# ftsN – Cell division protein FtsN in Escherichia coli

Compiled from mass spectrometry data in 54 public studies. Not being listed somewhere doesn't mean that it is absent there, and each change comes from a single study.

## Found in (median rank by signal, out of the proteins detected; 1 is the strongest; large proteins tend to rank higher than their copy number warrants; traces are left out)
- cultured cells (Escherichia coli with Escherichia virus T7) [rank 960 of 2700 (1 study)]
- cultured cells [rank 1000 of 1900 (43 studies, middle half 700 to 1100)]
- biofilm [rank 1200 of 2100 (2 studies, 1100 to 1200)]
- cultured cells (Escherichia coli with Piromyces finnis) [rank 1000 of 1600 (1 study)]
- cultured cells (Escherichia coli with Escherichia phage hildybeyeler) [rank 1400 of 2400 (1 study)]

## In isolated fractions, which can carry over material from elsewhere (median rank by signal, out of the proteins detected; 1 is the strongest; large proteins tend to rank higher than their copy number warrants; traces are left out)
- cultured cells, membrane vesicles, gradient fraction 4 [rank 130 of 2000 (1 study)]
- cultured cells, membrane vesicles, gradient fraction 5 [rank 150 of 2000 (1 study)]
- cultured cells, membrane vesicles, gradient fraction 3 [rank 160 of 1600 (1 study)]
- cultured cells, extracellular vesicles [rank 94 of 580 (1 study)]
- cultured cells, membrane vesicles, gradient fraction 6 [rank 200 of 2000 (1 study)]
- cultured cells, protein aggregates [rank 260 of 2400 (1 study)]
- cultured cells, membrane vesicles, gradient fraction 7 [rank 270 of 2000 (1 study)]
- cultured cells, Tris/SDS-soluble fraction [rank 160 of 650 (1 study)]
- cultured cells, membrane vesicles, gradient fraction 11 [rank 300 of 1900 (1 study)]
- cultured cells, membranes [rank 290 of 1600 (2 studies, 240 to 350)]
- cultured cells, membrane vesicles, gradient fraction 8 [rank 390 of 2000 (1 study)]
- cultured cells, insoluble fraction [rank 460 of 1900 (1 study)]

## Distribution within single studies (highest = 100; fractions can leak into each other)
- fractions of cultured cells: membrane vesicles, gradient fraction 4 100, membrane vesicles, gradient fraction 5 83, membrane vesicles, gradient fraction 3 82, membrane vesicles, gradient fraction 6 64, down to membrane vesicles 32
- fractions of cultured cells: Tris/SDS-soluble fraction 100, Tris/Triton X-100-soluble fraction 19

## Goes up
- 90 min outgrowth vs stationary phase (0 min), in Escherichia coli K-12 cells growing in LB: 6.6x (n=2)
- early stationary phase vs exponential phase, in OOPS interphase (protein-RNA adducts) from UV-cross-linked Escherichia coli K-12 DH5α cells grown in M9LB medium: 1.4x (n=3)
- corramycin (0.125x MIC) vs DMSO, in Escherichia coli ATCC 25922 cells grown in LB to early stationary phase: 1.6x (n=4)
- tsp deletion vs wild type, in Escherichia coli K-12 MG1655 cells in late stationary phase LB culture: 1.6x (n=3)

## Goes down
- exponential phase vs lag phase, in OOPS interphase (protein-RNA adducts) from UV-cross-linked Escherichia coli K-12 DH5α cells grown in M9LB medium: 1.4x (n=3)
- Resc4 expression vs natural metC expression, in soluble fraction of E. coli delta metC cells grown in minimal medium to stationary phase: quantified only in metC soluble (n=3)

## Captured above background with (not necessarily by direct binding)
- PpiD-SPA pull-down vs control pull-down, in anti-FLAG pull-downs of peptidisc-reconstituted membrane proteome from Escherichia coli K-12 cells: 87x (n=6)
- SecY-SPA pull-down vs control pull-down, in anti-FLAG pull-downs of peptidisc-reconstituted membrane proteome from Escherichia coli K-12 cells: 230x (n=3)

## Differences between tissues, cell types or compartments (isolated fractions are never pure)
- Tris/Triton X-100-soluble fraction vs Tris-soluble fraction, in Escherichia coli K-12 MG1655 cells grown in LB to early stationary phase: quantified only in Triton-soluble (n=3)
- Tris/SDS-soluble fraction vs Tris-soluble fraction, in Escherichia coli K-12 MG1655 cells grown in LB to early stationary phase: quantified only in SDS-soluble (n=3)